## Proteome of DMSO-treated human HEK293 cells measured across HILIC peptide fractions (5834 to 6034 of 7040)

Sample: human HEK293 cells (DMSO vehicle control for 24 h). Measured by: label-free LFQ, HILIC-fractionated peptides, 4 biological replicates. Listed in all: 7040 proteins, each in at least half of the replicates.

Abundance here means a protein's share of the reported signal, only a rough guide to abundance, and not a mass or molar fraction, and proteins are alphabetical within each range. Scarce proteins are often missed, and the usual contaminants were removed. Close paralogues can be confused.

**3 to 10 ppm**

| Gene name | Description |
| --- | --- |
| ACSS2 | Acetyl-coenzyme A synthetase, cytoplasmic |
| ACY1 | Aminoacylase-1 |
| ADAM22 | Disintegrin and metalloproteinase domain-containing protein 22 |
| AFF1 | AF4/FMR2 family member 1 |
| AHDC1 | Transcription factor Gibbin |
| ALG6 | Dolichyl pyrophosphate Man9GlcNAc2 alpha-1,3-glucosyltransferase |
| ALS2 | Alsin |
| AMOTL1 | Angiomotin-like protein 1 |
| ANKRD26 | Ankyrin repeat domain-containing protein 26 |
| ANKRD44 | Serine/threonine-protein phosphatase 6 regulatory ankyrin repeat subunit B |
| AP3M2 | AP-3 complex subunit mu-2 |
| ARL5B | ADP-ribosylation factor-like protein 5B |
| ARMC5 | Armadillo repeat-containing protein 5 |
| ASH1L | Histone-lysine N-methyltransferase ASH1L |
| ASNSD1 | Asparagine synthetase domain-containing protein 1 |
| ATP13A3 | Polyamine-transporting ATPase 13A3 |
| BAHD1 | Bromo adjacent homology domain-containing 1 protein |
| BAK1 | Bcl-2 homologous antagonist/killer |
| BLOC1S6 | Biogenesis of lysosome-related organelles complex 1 subunit 6 |
| BRD9 | Bromodomain-containing protein 9 |
| C18orf21 | UPF0711 protein C18orf21 |
| C19orf47 | Uncharacterized protein C19orf47 |
| C1D | Nuclear nucleic acid-binding protein C1D |
| C1orf198 | Uncharacterized protein C1orf198 |
| C9orf40 | Uncharacterized protein C9orf40 |
| CCDC88C | Protein Daple |
| CCNYL1 | Cyclin-Y-like protein 1 |
| CD99L2 | CD99 antigen-like protein 2 |
| CDCA2 | Cell division cycle-associated protein 2 |
| CDCA7 | Cell division cycle-associated protein 7 |
| CDK5RAP1 | Mitochondrial tRNA methylthiotransferase CDK5RAP1 |
| CDR2L | Cerebellar degeneration-related protein 2-like |
| CHPF2 | Chondroitin sulfate glucuronyltransferase |
| CNNM2 | Metal transporter CNNM2 |
| COMTD1 | Catechol O-methyltransferase domain-containing protein 1 |
| CPAP | Centrosomal P4.1-associated protein |
| CRTC1 | CREB-regulated transcription coactivator 1 |
| DCAF10 | DDB1- and CUL4-associated factor 10 |
| DCAF5 | DDB1- and CUL4-associated factor 5 |
| DENND6A | Protein DENND6A |
| DESI1 | Desumoylating isopeptidase 1 |
| DHRS11 | Dehydrogenase/reductase SDR family member 11 |
| DIP2A | Disco-interacting protein 2 homolog A |
| DNMT3B | DNA (cytosine-5)-methyltransferase 3B |
| DTNBP1 | Dysbindin |
| E2F6 | Transcription factor E2F6 |
| EFNA5 | Ephrin-A5 |
| EPC1 | Enhancer of polycomb homolog 1 |
| ERG28 | Ergosterol biosynthetic protein 28 homolog |
| ESCO2 | N-acetyltransferase ESCO2 |
| FAAP100 | Fanconi anemia core complex-associated protein 100 |
| FAM120B | Constitutive coactivator of peroxisome proliferator-activated receptor gamma |
| FAM76A | Protein FAM76A |
| FASTKD3 | FAST kinase domain-containing protein 3, mitochondrial |
| FBH1 | F-box DNA helicase 1 |
| FBN2 | Fibrillin-2 |
| FBXO28 | F-box only protein 28 |
| FBXO42 | F-box only protein 42 |
| FBXW11 | F-box/WD repeat-containing protein 11 |
| FCF1 | rRNA-processing protein FCF1 homolog |
| FGFR1OP2 | FGFR1 oncogene partner 2 |
| FOXP4 | Forkhead box protein P4 |
| FOXRED2 | FAD-dependent oxidoreductase domain-containing protein 2 |
| FUT8 | Alpha-(1,6)-fucosyltransferase |
| GDAP2 | Ganglioside-induced differentiation-associated protein 2 |
| GNPTG | N-acetylglucosamine-1-phosphotransferase subunit gamma |
| GPAA1 | GPI-anchor transamidase component GPAA1 |
| GPATCH1 | G patch domain-containing protein 1 |
| GPRASP2 | G-protein coupled receptor-associated sorting protein 2 |
| HDAC3 | Histone deacetylase 3 |
| HDAC6 | Protein deacetylase HDAC6 |
| HELB | DNA helicase B |
| HROB | Homologous recombination OB-fold protein |
| HUS1 | Checkpoint protein HUS1 |
| IFRD1 | Interferon-related developmental regulator 1 |
| IQCB1 | IQ calmodulin-binding motif-containing protein 1 |
| ISCA2 | Iron-sulfur cluster assembly 2 homolog, mitochondrial |
| ITCH | E3 ubiquitin-protein ligase Itchy homolog |
| KCT2 | Keratinocyte-associated transmembrane protein 2 |
| KCTD15 | BTB/POZ domain-containing protein KCTD15 |
| KIAA1586 | E3 SUMO-protein ligase KIAA1586 |
| KLHDC3 | Kelch domain-containing protein 3 |
| KMT5B | Histone-lysine N-methyltransferase KMT5B |
| KRIT1 | Krev interaction trapped protein 1 |
| L3MBTL3 | Lethal(3)malignant brain tumor-like protein 3 |
| LONRF2 | LON peptidase N-terminal domain and RING finger protein 2 |
| LPGAT1 | Acyl-CoA:lysophosphatidylglycerol acyltransferase 1 |
| LZTS2 | Leucine zipper putative tumor suppressor 2 |
| MAF1 | Repressor of RNA polymerase III transcription MAF1 homolog |
| MAPK12 | Mitogen-activated protein kinase 12 |
| MCL1 | Induced myeloid leukemia cell differentiation protein Mcl-1 |
| MCM10 | Protein MCM10 homolog |
| MECOM | Histone-lysine N-methyltransferase MECOM |
| MED31 | Mediator of RNA polymerase II transcription subunit 31 |
| MET | Hepatocyte growth factor receptor |
| MEX3A | RNA-binding protein MEX3A |
| MGAT4B | Alpha-1,3-mannosyl-glycoprotein 4-beta-N-acetylglucosaminyltransferase B |
| MIDEAS | Mitotic deacetylase-associated SANT domain protein |
| MIF4GD | MIF4G domain-containing protein |
| MISP3 | Uncharacterized protein MISP3 |
| MLX | Max-like protein X |
| MOCS3 | Adenylyltransferase and sulfurtransferase MOCS3 |
| MOXD1 | DBH-like monooxygenase protein 1 |
| MRM2 | rRNA methyltransferase 2, mitochondrial |
| MRPL52 | Large ribosomal subunit protein mL52 |
| MTRFR | Mitochondrial translation release factor in rescue |
| MZT1 | Mitotic-spindle organizing protein 1 |
| MZT2B | Mitotic-spindle organizing protein 2B |
| N4BP2 | NEDD4-binding protein 2 |
| NAA30 | N-alpha-acetyltransferase 30 |
| NADK | NAD kinase |
| NCOA3 | Nuclear receptor coactivator 3 |
| NCOA7 | Nuclear receptor coactivator 7 |
| NIN | Ninein |
| NIT1 | Deaminated glutathione amidase |
| NOL3 | Nucleolar protein 3 |
| NRP1 | Neuropilin-1 |
| ORMDL1 | ORM1-like protein 1 |
| OSTM1 | Osteopetrosis-associated transmembrane protein 1 |
| PAGR1 | PAXIP1-associated glutamate-rich protein 1 |
| PARP12 | Protein mono-ADP-ribosyltransferase PARP12 |
| PARP16 | Protein mono-ADP-ribosyltransferase PARP16 |
| PARP9 | Protein mono-ADP-ribosyltransferase PARP9 |
| PARS2 | Probable proline--tRNA ligase, mitochondrial |
| PCSK6 | Proprotein convertase subtilisin/kexin type 6 |
| PHF21A | PHD finger protein 21A |
| PLCG2 | 1-phosphatidylinositol 4,5-bisphosphate phosphodiesterase gamma-2 |
| PLEKHF1 | Pleckstrin homology domain-containing family F member 1 |
| PLSCR1 | Phospholipid scramblase 1 |
| PMS2 | Mismatch repair endonuclease PMS2 |
| POC5 | Centrosomal protein POC5 |
| POU3F2 | POU domain, class 3, transcription factor 2 |
| POU3F3 | POU domain, class 3, transcription factor 3 |
| PRKACG | cAMP-dependent protein kinase catalytic subunit gamma |
| PRKAR1B | cAMP-dependent protein kinase type I-beta regulatory subunit |
| PRMT9 | Protein arginine N-methyltransferase 9 |
| PTPN14 | Tyrosine-protein phosphatase non-receptor type 14 |
| PUSL1 | tRNA pseudouridine synthase-like 1 |
| RAB3D | Ras-related protein Rab-3D |
| RABGAP1L | Rab GTPase-activating protein 1-like |
| RALGPS2 | Ras-specific guanine nucleotide-releasing factor RalGPS2 |
| RBCK1 | RanBP-type and C3HC4-type zinc finger-containing protein 1 |
| RBPMS | RNA-binding protein with multiple splicing |
| RGPD1/RGPD2 | RANBP2-like and GRIP domain-containing protein 1 |
| RHBDD1 | Rhomboid-related protein 4 |
| SDC1 | Syndecan-1 |
| SGO2 | Shugoshin 2 |
| SH3GL3 | Endophilin-A3 |
| SHARPIN | Sharpin |
| SIRT3 | NAD-dependent protein deacetylase sirtuin-3, mitochondrial |
| SLC25A15 | Mitochondrial ornithine transporter 1 |
| SLC30A5 | Proton-coupled zinc antiporter SLC30A5 |
| SLC35A1 | CMP-sialic acid transporter |
| SLC37A4 | Glucose-6-phosphate exchanger SLC37A4 |
| SMDT1 | Essential MCU regulator, mitochondrial |
| SMIM8 | Small integral membrane protein 8 |
| SRSF12 | Serine/arginine-rich splicing factor 12 |
| SYNJ1 | Synaptojanin-1 |
| SYTL4 | Synaptotagmin-like protein 4 |
| SZT2 | KICSTOR complex protein SZT2 |
| TATDN2 | 3'-5' RNA nuclease TATDN2 |
| TDG | G/T mismatch-specific thymine DNA glycosylase |
| THTPA | Thiamine-triphosphatase |
| TLE4 | Transducin-like enhancer protein 4 |
| TM9SF1 | Transmembrane 9 superfamily member 1 |
| TMEM259 | Membralin |
| TMEM59 | Transmembrane protein 59 |
| TNKS | Poly [ADP-ribose] polymerase tankyrase-1 |
| TPGS1 | Tubulin polyglutamylase complex subunit 1 |
| TRAF6 | TNF receptor-associated factor 6 |
| TRAPPC1 | Trafficking protein particle complex subunit 1 |
| TRAPPC9 | Trafficking protein particle complex subunit 9 |
| TRNAU1AP | tRNA selenocysteine 1-associated protein 1 |
| TRPC4AP | Short transient receptor potential channel 4-associated protein |
| TSC22D4 | TSC22 domain family protein 4 |
| TTC17 | Tetratricopeptide repeat protein 17 |
| TUBGCP5 | Gamma-tubulin complex component 5 |
| UBA52 | Ubiquitin-ribosomal protein eL40 fusion protein |
| UBXN8 | UBX domain-containing protein 8 |
| USP13 | Ubiquitin carboxyl-terminal hydrolase 13 |
| VPS54 | Vacuolar protein sorting-associated protein 54 |
| WASHC2C | WASH complex subunit 2C |
| WDCP | WD repeat and coiled-coil-containing protein |
| WDR41 | WD repeat-containing protein 41 |
| XPA | DNA repair protein complementing XP-A cells |
| YBEY | Endoribonuclease YbeY |
| YOD1 | Ubiquitin thioesterase OTU1 |
| ZBTB11 | Zinc finger and BTB domain-containing protein 11 |
| ZCCHC14 | Zinc finger CCHC domain-containing protein 14 |
| ZCCHC7 | Zinc finger CCHC domain-containing protein 7 |
| ZDHHC13 | Palmitoyltransferase ZDHHC13 |
| ZEB2 | Zinc finger E-box-binding homeobox 2 |
| ZFP1 | Zinc finger protein 1 homolog |
| ZFP64 | Zinc finger protein 64 |
| ZNF107 | Zinc finger protein 107 |
| ZNF224 | Zinc finger protein 224 |
| ZNF551 | Zinc finger protein 551 |
| ZNF689 | Zinc finger protein 689 |
| ZNF784 | Zinc finger protein 784 |
| ZNHIT3 | Zinc finger HIT domain-containing protein 3 |
| ZSCAN5A | Zinc finger and SCAN domain-containing protein 5A |